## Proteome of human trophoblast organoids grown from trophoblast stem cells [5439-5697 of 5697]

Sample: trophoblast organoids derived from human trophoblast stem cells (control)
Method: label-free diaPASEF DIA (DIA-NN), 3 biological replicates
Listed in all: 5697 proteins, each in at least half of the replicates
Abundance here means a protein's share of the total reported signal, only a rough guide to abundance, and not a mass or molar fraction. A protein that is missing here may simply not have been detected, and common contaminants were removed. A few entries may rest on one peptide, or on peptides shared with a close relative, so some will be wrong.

5439. NHLRC3 NHL repeat-containing protein 3 — 6.5 ppm, detected in 2 of 3
5440. AEBP2 Zinc finger protein AEBP2 — 6.5 ppm, detected in 2 of 3
5441. DCP2 m7GpppN-mRNA hydrolase — 6.5 ppm
5442. TGFBRAP1 Transforming growth factor-beta receptor-associated protein 1 — 6.4 ppm, detected in 2 of 3
5443. MEN1 Menin — 6.4 ppm, detected in 2 of 3
5444. CDK17 Cyclin-dependent kinase 17 — 6.4 ppm, detected in 2 of 3
5445. ERRFI1 ERBB receptor feedback inhibitor 1 — 6.4 ppm, detected in 2 of 3
5446. TBX3 T-box transcription factor TBX3 — 6.4 ppm
5447. EDEM1 ER degradation-enhancing alpha-mannosidase-like protein 1 — 6.4 ppm, detected in 2 of 3
5448. RBMX2 RNA-binding motif protein, X-linked 2 — 6.4 ppm, detected in 2 of 3
5449. TBC1D2B TBC1 domain family member 2B — 6.3 ppm, detected in 2 of 3
5450. ZYG11B Protein zyg-11 homolog B — 6.3 ppm, detected in 2 of 3
5451. PEX19 Peroxisomal biogenesis factor 19 — 6.3 ppm, detected in 2 of 3
5452. SLC25A15 Mitochondrial ornithine transporter 1 — 6.3 ppm, detected in 2 of 3
5453. MBOAT2 Membrane-bound glycerophospholipid O-acyltransferase 2 — 6.3 ppm, detected in 2 of 3
5454. CACUL1 CDK2-associated and cullin domain-containing protein 1 — 6.3 ppm
5455. GPRC5B G-protein coupled receptor family C group 5 member B — 6.3 ppm, detected in 2 of 3
5456. INPP5F Phosphatidylinositide phosphatase SAC2 — 6.3 ppm, detected in 2 of 3
5457. ERCC5 DNA excision repair protein ERCC-5 — 6.2 ppm, detected in 2 of 3
5458. CCDC186 Coiled-coil domain-containing protein 186 — 6.2 ppm, detected in 2 of 3
5459. XPR1 Solute carrier family 53 member 1 — 6.2 ppm, detected in 2 of 3
5460. SLC29A2 Equilibrative nucleoside transporter 2 — 6.2 ppm
5461. OGFOD3 2-oxoglutarate and iron-dependent oxygenase domain-containing protein 3 — 6.2 ppm, detected in 2 of 3
5462. MAGEC2 Melanoma-associated antigen C2 — 6.2 ppm, detected in 2 of 3
5463. NBPF1/NBPF9/NBPF12/… NBPF family member NBPF1 — 6.2 ppm, detected in 2 of 3
5464. PRPF18 Pre-mRNA-splicing factor 18 — 6.2 ppm
5465. APBB2 Amyloid beta precursor protein binding family B member 2 — 6.2 ppm, detected in 2 of 3
5466. TSC22D4 TSC22 domain family protein 4 — 6.2 ppm
5467. KLHL4 Kelch-like protein 4 — 6.2 ppm, detected in 2 of 3
5468. FOXRED1 FAD-dependent oxidoreductase domain-containing protein 1 — 6.1 ppm, detected in 2 of 3
5469. PHACTR4 Phosphatase and actin regulator 4 — 6.1 ppm, detected in 2 of 3
5470. METTL17 Ribosome assembly protein METTL17, mitochondrial — 6.1 ppm
5471. CLASRP CLK4-associating serine/arginine rich protein — 6.1 ppm
5472. CRTC3 CREB-regulated transcription coactivator 3 — 6.1 ppm
5473. PAXIP1 PAX-interacting protein 1 — 6.1 ppm, detected in 2 of 3
5474. HIRA Protein HIRA — 6.1 ppm, detected in 2 of 3
5475. PHKA1 Phosphorylase b kinase regulatory subunit alpha, skeletal muscle isoform — 6.1 ppm, detected in 2 of 3
5476. MED12 Mediator of RNA polymerase II transcription subunit 12 — 6.1 ppm
5477. TBC1D24 TBC1 domain family member 24 — 6 ppm, detected in 2 of 3
5478. NBEAL1 Neurobeachin-like protein 1 — 6 ppm
5479. NDE1 Nuclear distribution protein nudE homolog 1 — 6 ppm
5480. CHML Rab proteins geranylgeranyltransferase component A 2 — 6 ppm, detected in 2 of 3
5481. MBTPS1 Membrane-bound transcription factor site-1 protease — 6 ppm
5482. CIB1 Calcium and integrin-binding protein 1 — 6 ppm
5483. RETREG2 Reticulophagy regulator 2 — 6 ppm, detected in 2 of 3
5484. SCPEP1 Retinoid-inducible serine carboxypeptidase — 5.9 ppm, detected in 2 of 3
5485. THAP12 52 kDa repressor of the inhibitor of the protein kinase — 5.9 ppm, detected in 2 of 3
5486. ANAPC10 Anaphase-promoting complex subunit 10 — 5.9 ppm, detected in 2 of 3
5487. PIK3C2B Phosphatidylinositol 4-phosphate 3-kinase C2 domain-containing subunit beta — 5.9 ppm, detected in 2 of 3
5488. PHIP PH-interacting protein — 5.9 ppm, detected in 2 of 3
5489. PBX1/PBX2 Pre-B-cell leukemia transcription factor 1 — 5.9 ppm
5490. NMT2/NMT1 Glycylpeptide N-tetradecanoyltransferase 2 — 5.9 ppm
5491. FBXO46 F-box only protein 46 — 5.9 ppm, detected in 2 of 3
5492. B3GALT6 Beta-1,3-galactosyltransferase 6 — 5.9 ppm
5493. ACSF3 Malonate--CoA ligase ACSF3, mitochondrial — 5.9 ppm, detected in 2 of 3
5494. HEATR6 HEAT repeat-containing protein 6 — 5.9 ppm, detected in 2 of 3
5495. MASTL Serine/threonine-protein kinase greatwall — 5.9 ppm, detected in 2 of 3
5496. SLC23A2 Solute carrier family 23 member 2 — 5.9 ppm, detected in 2 of 3
5497. MAFK Transcription factor MafK — 5.9 ppm
5498. DOLPP1 Dolichyldiphosphatase 1 — 5.9 ppm, detected in 2 of 3
5499. C5orf22 UPF0489 protein C5orf22 — 5.9 ppm, detected in 2 of 3
5500. MKLN1 Muskelin — 5.8 ppm, detected in 2 of 3
5501. CLCN3/CLCN4/CLCN5 H(+)/Cl(-) exchange transporter 3 — 5.8 ppm, detected in 2 of 3
5502. MELK Maternal embryonic leucine zipper kinase — 5.8 ppm, detected in 2 of 3
5503. TGS1 Trimethylguanosine synthase — 5.8 ppm, detected in 2 of 3
5504. HDHD2 Haloacid dehalogenase-like hydrolase domain-containing protein 2 — 5.8 ppm, detected in 2 of 3
5505. SCRN3 Secernin-3 — 5.8 ppm, detected in 2 of 3
5506. PIK3CA Phosphatidylinositol 4,5-bisphosphate 3-kinase catalytic subunit alpha isoform — 5.8 ppm
5507. MAPRE2/MAPRE3 Microtubule-associated protein RP/EB family member 2 — 5.8 ppm
5508. NME6 Nucleoside diphosphate kinase 6 — 5.8 ppm, detected in 2 of 3
5509. ARHGAP21 Rho GTPase-activating protein 21 — 5.8 ppm, detected in 2 of 3
5510. CD69 Early activation antigen CD69 — 5.7 ppm
5511. LOXL3 Lysyl oxidase homolog 3 — 5.7 ppm, detected in 2 of 3
5512. PRR9 Proline-rich protein 9 — 5.7 ppm, detected in 2 of 3
5513. ZNF330 Zinc finger protein 330 — 5.7 ppm, detected in 2 of 3
5514. GPR180 Integral membrane protein GPR180 — 5.7 ppm
5515. DDHD2 Triacylglycerol hydrolase DDHD2 — 5.7 ppm, detected in 2 of 3
5516. ITPRIPL2 Inositol 1,4,5-trisphosphate receptor-interacting protein-like 2 — 5.7 ppm, detected in 2 of 3
5517. ACTR6 Actin-related protein 6 — 5.7 ppm, detected in 2 of 3
5518. AKTIP AKT-interacting protein — 5.7 ppm, detected in 2 of 3
5519. ZNF318 Zinc finger protein 318 — 5.7 ppm, detected in 2 of 3
5520. TRIM26 Tripartite motif-containing protein 26 — 5.6 ppm, detected in 2 of 3
5521. RIC1 Guanine nucleotide exchange factor subunit RIC1 — 5.6 ppm
5522. VPS41 Vacuolar protein sorting-associated protein 41 homolog — 5.5 ppm, detected in 2 of 3
5523. TBC1D20 TBC1 domain family member 20 — 5.5 ppm, detected in 2 of 3
5524. NATD1 Protein NATD1 — 5.5 ppm, detected in 2 of 3
5525. MMP2 72 kDa type IV collagenase — 5.5 ppm, detected in 2 of 3
5526. MIDEAS Mitotic deacetylase-associated SANT domain protein — 5.4 ppm, detected in 2 of 3
5527. C11orf52 Uncharacterized protein C11orf52 — 5.4 ppm, detected in 2 of 3
5528. GSTM1/GSTM2/GSTM4 Glutathione S-transferase Mu 1 — 5.4 ppm
5529. R3HCC1 R3H and coiled-coil domain-containing protein 1 — 5.4 ppm, detected in 2 of 3
5530. ZWILCH Protein zwilch homolog — 5.4 ppm, detected in 2 of 3
5531. ZBED1 E3 SUMO-protein ligase ZBED1 — 5.4 ppm, detected in 2 of 3
5532. OXR1 Oxidation resistance protein 1 — 5.4 ppm
5533. TRIM3 Tripartite motif-containing protein 3 — 5.4 ppm, detected in 2 of 3
5534. WDSUB1 WD repeat, SAM and U-box domain-containing protein 1 — 5.4 ppm, detected in 2 of 3
5535. DDX11/DDX11L8 ATP-dependent DNA helicase DDX11 — 5.4 ppm, detected in 2 of 3
5536. TSPYL1 Testis-specific Y-encoded-like protein 1 — 5.4 ppm, detected in 2 of 3
5537. CORO1A Coronin-1A — 5.4 ppm, detected in 2 of 3
5538. SETD1A Histone-lysine N-methyltransferase SETD1A — 5.4 ppm, detected in 2 of 3
5539. NOTCH2NLB/NOTCH2NLC/NOTCH2/… Notch homolog 2 N-terminal-like protein B — 5.4 ppm
5540. BOLA3 BolA-like protein 3 — 5.3 ppm, detected in 2 of 3
5541. ANKMY2 Ankyrin repeat and MYND domain-containing protein 2 — 5.3 ppm, detected in 2 of 3
5542. KLHL36 Kelch-like protein 36 — 5.3 ppm
5543. SMARCD3/SMARCD2 SWI/SNF-related matrix-associated actin-dependent regulator of chromatin subfamily D member 3 — 5.3 ppm
5544. FHDC1 FH2 domain-containing protein 1 — 5.3 ppm, detected in 2 of 3
5545. FREM2 FRAS1-related extracellular matrix protein 2 — 5.3 ppm, detected in 2 of 3
5546. TAB2 TGF-beta-activated kinase 1 and MAP3K7-binding protein 2 — 5.3 ppm, detected in 2 of 3
5547. KAT7 Histone acetyltransferase KAT7 — 5.3 ppm, detected in 2 of 3
5548. MEF2A/MEF2C/MEF2D Myocyte-specific enhancer factor 2A — 5.3 ppm, detected in 2 of 3
5549. ACAD8 Isobutyryl-CoA dehydrogenase, mitochondrial — 5.3 ppm, detected in 2 of 3
5550. UQCR11 Cytochrome b-c1 complex subunit 10 — 5.3 ppm
5551. MTFR1L Mitochondrial fission regulator 1-like — 5.3 ppm, detected in 2 of 3
5552. ZNF451 E3 SUMO-protein ligase ZNF451 — 5.3 ppm, detected in 2 of 3
5553. FIGN Fidgetin — 5.3 ppm, detected in 2 of 3
5554. MTMR10 Myotubularin-related protein 10 — 5.2 ppm, detected in 2 of 3
5555. H2AX/H2AC21/H2AC1 Histone H2AX — 5.2 ppm
5556. SDK1 Protein sidekick-1 — 5.2 ppm, detected in 2 of 3
5557. JAK1 Tyrosine-protein kinase JAK1 — 5.2 ppm, detected in 2 of 3
5558. BRWD3/PHIP/BRWD1 Bromodomain and WD repeat-containing protein 3 — 5.2 ppm, detected in 2 of 3
5559. LTBP1 Latent-transforming growth factor beta-binding protein 1 — 5.2 ppm
5560. MED29 Mediator of RNA polymerase II transcription subunit 29 — 5.2 ppm, detected in 2 of 3
5561. CYTH1 Cytohesin-1 — 5.1 ppm, detected in 2 of 3
5562. SLC66A3 Solute carrier family 66 member 3 — 5.1 ppm, detected in 2 of 3
5563. SLC16A13 Monocarboxylate transporter 13 — 5.1 ppm, detected in 2 of 3
5564. URB1 Nucleolar pre-ribosomal-associated protein 1 — 5.1 ppm, detected in 2 of 3
5565. MED27 Mediator of RNA polymerase II transcription subunit 27 — 5.1 ppm, detected in 2 of 3
5566. PLD1 Phospholipase D1 — 5.1 ppm
5567. TEAD4 Transcriptional enhancer factor TEF-3 — 5.1 ppm, detected in 2 of 3
5568. USF2 Upstream stimulatory factor 2 — 5.1 ppm, detected in 2 of 3
5569. PIAS4 E3 SUMO-protein ligase PIAS4 — 5.1 ppm, detected in 2 of 3
5570. HELZ Probable helicase with zinc finger domain — 5.1 ppm, detected in 2 of 3
5571. TATDN3 Deoxyribonuclease TATDN3 — 5.1 ppm, detected in 2 of 3
5572. ENTPD6 Ectonucleoside triphosphate diphosphohydrolase 6 — 5 ppm, detected in 2 of 3
5573. TDRD7 Tudor domain-containing protein 7 — 5 ppm, detected in 2 of 3
5574. ARRB2 Beta-arrestin-2 — 5 ppm, detected in 2 of 3
5575. LEP Leptin — 5 ppm, detected in 2 of 3
5576. BORCS7 BLOC-1-related complex subunit 7 — 5 ppm, detected in 2 of 3
5577. PIP4P2 Type 2 phosphatidylinositol 4,5-bisphosphate 4-phosphatase — 4.9 ppm, detected in 2 of 3
5578. AP4S1 AP-4 complex subunit sigma-1 — 4.9 ppm
5579. POLR1F DNA-directed RNA polymerase I subunit RPA43 — 4.9 ppm, detected in 2 of 3
5580. CRYL1 Lambda-crystallin homolog — 4.9 ppm, detected in 2 of 3
5581. CNOT6L/CNOT6 CCR4-NOT transcription complex subunit 6-like — 4.9 ppm, detected in 2 of 3
5582. GXYLT1 Glucoside xylosyltransferase 1 — 4.9 ppm, detected in 2 of 3
5583. CCNE2/CCNE1 G1/S-specific cyclin-E2 — 4.9 ppm, detected in 2 of 3
5584. BMP1 Bone morphogenetic protein 1 — 4.9 ppm, detected in 2 of 3
5585. NDOR1 NADPH-dependent diflavin oxidoreductase 1 — 4.9 ppm, detected in 2 of 3
5586. ZNF609 Zinc finger protein 609 — 4.9 ppm, detected in 2 of 3
5587. GTF2H3 General transcription factor IIH subunit 3 — 4.7 ppm, detected in 2 of 3
5588. RNASEH2B Ribonuclease H2 subunit B — 4.7 ppm, detected in 2 of 3
5589. IL1RAP Interleukin-1 receptor accessory protein — 4.7 ppm, detected in 2 of 3
5590. MED22 Mediator of RNA polymerase II transcription subunit 22 — 4.7 ppm, detected in 2 of 3
5591. PALM Paralemmin-1 — 4.7 ppm, detected in 2 of 3
5592. DHX35 Probable ATP-dependent RNA helicase DHX35 — 4.7 ppm, detected in 2 of 3
5593. RAB29/RAB38/RAB32 Ras-related protein Rab-7L1 — 4.7 ppm, detected in 2 of 3
5594. NOS2 Nitric oxide synthase, inducible — 4.7 ppm, detected in 2 of 3
5595. KIF3A Kinesin-like protein KIF3A — 4.7 ppm, detected in 2 of 3
5596. TYK2 Non-receptor tyrosine-protein kinase TYK2 — 4.7 ppm, detected in 2 of 3
5597. NEK3 Serine/threonine-protein kinase Nek3 — 4.6 ppm, detected in 2 of 3
5598. PGR Progesterone receptor — 4.6 ppm, detected in 2 of 3
5599. MAFF Transcription factor MafF — 4.6 ppm
5600. AIDA Axin interactor, dorsalization-associated protein — 4.6 ppm, detected in 2 of 3
5601. RIOK2 Serine/threonine-protein kinase RIO2 — 4.6 ppm
5602. AMOTL1 Angiomotin-like protein 1 — 4.6 ppm
5603. VPS13D Intermembrane lipid transfer protein VPS13D — 4.5 ppm, detected in 2 of 3
5604. MSX2 Homeobox protein MSX-2 — 4.5 ppm, detected in 2 of 3
5605. DAB2IP/RASAL2 Disabled homolog 2-interacting protein — 4.5 ppm
5606. DNAJB9 DnaJ homolog subfamily B member 9 — 4.5 ppm, detected in 2 of 3
5607. FAM120B Constitutive coactivator of peroxisome proliferator-activated receptor gamma — 4.5 ppm, detected in 2 of 3
5608. TMLHE Trimethyllysine dioxygenase, mitochondrial — 4.4 ppm, detected in 2 of 3
5609. RBMS2 RNA-binding motif, single-stranded-interacting protein 2 — 4.4 ppm, detected in 2 of 3
5610. CHD6/CHD8 Chromodomain-helicase-DNA-binding protein 6 — 4.4 ppm, detected in 2 of 3
5611. CASTOR2 Cytosolic arginine sensor for mTORC1 subunit 2 — 4.4 ppm, detected in 2 of 3
5612. ALDH1A3 Retinaldehyde dehydrogenase 3 — 4.4 ppm
5613. RBFOX2/RBFOX1 RNA binding protein fox-1 homolog 2 — 4.3 ppm
5614. NSD3 Histone-lysine N-methyltransferase NSD3 — 4.3 ppm, detected in 2 of 3
5615. LRATD2 Protein LRATD2 — 4.3 ppm, detected in 2 of 3
5616. DPH1 2-(3-amino-3-carboxypropyl)histidine synthase subunit 1 — 4.2 ppm, detected in 2 of 3
5617. MAP4K2 Mitogen-activated protein kinase kinase kinase kinase 2 — 4.2 ppm, detected in 2 of 3
5618. SEPTIN3 Neuronal-specific septin-3 — 4.2 ppm
5619. GBP1/GBP2 Guanylate-binding protein 1 — 4.2 ppm, detected in 2 of 3
5620. PDRG1 p53 and DNA damage-regulated protein 1 — 4.2 ppm, detected in 2 of 3
5621. KIF20A Kinesin-like protein KIF20A — 4.2 ppm
5622. EFNB2 Ephrin-B2 — 4.2 ppm, detected in 2 of 3
5623. VPS39 Vam6/Vps39-like protein — 4.2 ppm, detected in 2 of 3
5624. KCTD5 BTB/POZ domain-containing protein KCTD5 — 4.2 ppm, detected in 2 of 3
5625. EEF1AKMT2 EEF1A lysine methyltransferase 2 — 4.1 ppm, detected in 2 of 3
5626. MANBA Beta-mannosidase — 4.1 ppm, detected in 2 of 3
5627. ABI2 Abl interactor 2 — 4.1 ppm, detected in 2 of 3
5628. PNKD Probable thioesterase PNKD — 4.1 ppm, detected in 2 of 3
5629. FAM20B Glycosaminoglycan xylosylkinase — 4.1 ppm, detected in 2 of 3
5630. RIMOC1 RAB7A-interacting MON1-CCZ1 complex subunit 1 — 4 ppm, detected in 2 of 3
5631. METTL21A Protein N-lysine methyltransferase METTL21A — 4 ppm, detected in 2 of 3
5632. THNSL1 Threonine synthase-like 1 — 4 ppm, detected in 2 of 3
5633. XYLT2 Xylosyltransferase 2 — 4 ppm, detected in 2 of 3
5634. SNX32/SNX6 Sorting nexin-32 — 4 ppm
5635. AMOTL2 Angiomotin-like protein 2 — 4 ppm, detected in 2 of 3
5636. DNTTIP1 Deoxynucleotidyltransferase terminal-interacting protein 1 — 4 ppm, detected in 2 of 3
5637. VPS54 Vacuolar protein sorting-associated protein 54 — 3.9 ppm, detected in 2 of 3
5638. SMC1B Structural maintenance of chromosomes protein 1B — 3.9 ppm, detected in 2 of 3
5639. CST1 Cystatin-SN — 3.9 ppm, detected in 2 of 3
5640. TRAPPC9 Trafficking protein particle complex subunit 9 — 3.9 ppm, detected in 2 of 3
5641. DYRK1A/DYRK1B Dual specificity tyrosine-phosphorylation-regulated kinase 1A — 3.9 ppm, detected in 2 of 3
5642. TPRN Taperin — 3.9 ppm, detected in 2 of 3
5643. SLC52A3 Solute carrier family 52, riboflavin transporter, member 3 — 3.9 ppm
5644. MCUB Calcium uniporter regulatory subunit MCUb, mitochondrial — 3.8 ppm, detected in 2 of 3
5645. ELP5 Elongator complex protein 5 — 3.8 ppm, detected in 2 of 3
5646. TAOK2 Serine/threonine-protein kinase TAO2 — 3.8 ppm, detected in 2 of 3
5647. POLR3F DNA-directed RNA polymerase III subunit RPC6 — 3.8 ppm, detected in 2 of 3
5648. WASH6P WAS protein family homolog 6 — 3.8 ppm, detected in 2 of 3
5649. AGAP3/AGAP1 Arf-GAP with GTPase, ANK repeat and PH domain-containing protein 3 — 3.8 ppm, detected in 2 of 3
5650. IFRD1 Interferon-related developmental regulator 1 — 3.7 ppm, detected in 2 of 3
5651. SMAD1/SMAD5 Mothers against decapentaplegic homolog 1 — 3.7 ppm, detected in 2 of 3
5652. DAXX Death domain-associated protein 6 — 3.7 ppm, detected in 2 of 3
5653. DVL2/DVL3 Segment polarity protein dishevelled homolog DVL-2 — 3.7 ppm
5654. THADA tRNA (32-2'-O)-methyltransferase regulator THADA — 3.7 ppm, detected in 2 of 3
5655. EMC9 ER membrane protein complex subunit 9 — 3.7 ppm, detected in 2 of 3
5656. INIP SOSS complex subunit C — 3.7 ppm, detected in 2 of 3
5657. FUT11 GDP-fucose protein O-fucosyltransferase 4 — 3.7 ppm, detected in 2 of 3
5658. CNKSR1 Connector enhancer of kinase suppressor of ras 1 — 3.7 ppm, detected in 2 of 3
5659. STARD13 StAR-related lipid transfer protein 13 — 3.7 ppm, detected in 2 of 3
5660. TSEN34 tRNA-splicing endonuclease subunit Sen34 — 3.6 ppm, detected in 2 of 3
5661. HYPK Huntingtin-interacting protein K — 3.6 ppm, detected in 2 of 3
5662. HRAS/KRAS GTPase HRas — 3.5 ppm, detected in 2 of 3
5663. WDR47 WD repeat-containing protein 47 — 3.5 ppm, detected in 2 of 3
5664. TMEM128 Transmembrane protein 128 — 3.4 ppm, detected in 2 of 3
5665. TMEM161B Transmembrane protein 161B — 3.4 ppm, detected in 2 of 3
5666. CEP192 Centrosomal protein of 192 kDa — 3.3 ppm, detected in 2 of 3
5667. LMBRD1 Lysosomal cobalamin transport escort protein LMBD1 — 3.3 ppm, detected in 2 of 3
5668. GPATCH11 G patch domain-containing protein 11 — 3.2 ppm, detected in 2 of 3
5669. EHBP1L1 EH domain-binding protein 1-like protein 1 — 3.1 ppm, detected in 2 of 3
5670. KLHDC3 Kelch domain-containing protein 3 — 3.1 ppm, detected in 2 of 3
5671. MTERF4 Transcription termination factor 4, mitochondrial — 3 ppm, detected in 2 of 3
5672. USP36 Ubiquitin carboxyl-terminal hydrolase 36 — 3 ppm, detected in 2 of 3
5673. TRIML2 Probable E3 ubiquitin-protein ligase TRIML2 — 3 ppm, detected in 2 of 3
5674. PRKD3/PRKD2 Serine/threonine-protein kinase D3 — 2.8 ppm, detected in 2 of 3
5675. CDC42SE2 CDC42 small effector protein 2 — 2.8 ppm, detected in 2 of 3
5676. HACE1 E3 ubiquitin-protein ligase HACE1 — 2.8 ppm, detected in 2 of 3
5677. KIF4A/KIF4B Chromosome-associated kinesin KIF4A — 2.8 ppm, detected in 2 of 3
5678. FCGRT IgG receptor FcRn large subunit p51 — 2.8 ppm, detected in 2 of 3
5679. PIAS1/PIAS2 E3 SUMO-protein ligase PIAS1 — 2.7 ppm, detected in 2 of 3
5680. CDA Cytidine deaminase — 2.7 ppm, detected in 2 of 3
5681. SPATA18 Mitochondria-eating protein — 2.7 ppm, detected in 2 of 3
5682. MRGBP MRG/MORF4L-binding protein — 2.6 ppm, detected in 2 of 3
5683. HMG20A High mobility group protein 20A — 2.6 ppm, detected in 2 of 3
5684. EIF4EBP2 Eukaryotic translation initiation factor 4E-binding protein 2 — 2.6 ppm, detected in 2 of 3
5685. ARL4C ADP-ribosylation factor-like protein 4C — 2.6 ppm, detected in 2 of 3
5686. BORCS6 BLOC-1-related complex subunit 6 — 2.6 ppm, detected in 2 of 3
5687. ANAPC11 Anaphase-promoting complex subunit 11 — 2.5 ppm, detected in 2 of 3
5688. RAB3IP Rab-3A-interacting protein — 2.3 ppm, detected in 2 of 3
5689. TXN2 Thioredoxin, mitochondrial — 2.2 ppm, detected in 2 of 3
5690. FKBP14 Peptidyl-prolyl cis-trans isomerase FKBP14 — 2.1 ppm, detected in 2 of 3
5691. LRP10 Low-density lipoprotein receptor-related protein 10 — 2 ppm, detected in 2 of 3
5692. ZDHHC18 Palmitoyltransferase ZDHHC18 — 2 ppm, detected in 2 of 3
5693. SELENOI Ethanolaminephosphotransferase 1 — 1.9 ppm, detected in 2 of 3
5694. CLIC2/CLIC6/CLIC5/… Chloride intracellular channel protein 2 — 1.7 ppm, detected in 2 of 3
5695. ESRRB/ESRRA Steroid hormone receptor ERR2 — 1.6 ppm, detected in 2 of 3
5696. BNIP3 BCL2/adenovirus E1B 19 kDa protein-interacting protein 3 — 1.6 ppm, detected in 2 of 3
5697. ABRACL Costars family protein ABRACL — 1.2 ppm, detected in 2 of 3